Title: Tnmd (Tenomodulin), Mus musculus

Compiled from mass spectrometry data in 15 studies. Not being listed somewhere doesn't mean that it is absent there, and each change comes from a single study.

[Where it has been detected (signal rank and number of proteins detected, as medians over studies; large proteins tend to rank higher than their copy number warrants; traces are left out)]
- soleus muscle: no. 760 of 4200 (3 studies, 430 to 900)
- glomerulus: no. 2100 of 6300 (1 study)
- flexor digitorum brevis muscle: no. 1100 of 1700 (1 study)
- skeletal muscle: no. 2200 of 6500 (3 studies, 1300 to 4100)
- quadriceps muscle: no. 2100 of 4700 (2 studies, 2000 to 2200)
- gastrocnemius muscle: no. 2400 of 4700 (2 studies, 2300 to 2500)
- forepaw: no. 2100 of 3500 (1 study)
- thoracic aorta: no. 3900 of 7900 (1 study)

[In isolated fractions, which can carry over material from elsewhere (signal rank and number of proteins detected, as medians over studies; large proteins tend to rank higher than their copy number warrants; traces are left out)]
- tail tendon, soluble fraction: no. 460 of 2600 (1 study)

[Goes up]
- mouse embryonic fibroblasts and early iPSC colonies during reprogramming with Yamanaka factors | CYLD-deficient vs wild-type, day 4 of reprogramming | quantified only in KO day 4 (n=3)

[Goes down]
- mouse embryonic fibroblasts and early iPSC colonies during reprogramming with Yamanaka factors | day 3 vs day 0 of reprogramming, CYLD-deficient | 2.9x (n=3)
- back skin of adult mice | imiquimod with vehicle gel vs vehicle gel only | 2.3x (n=6)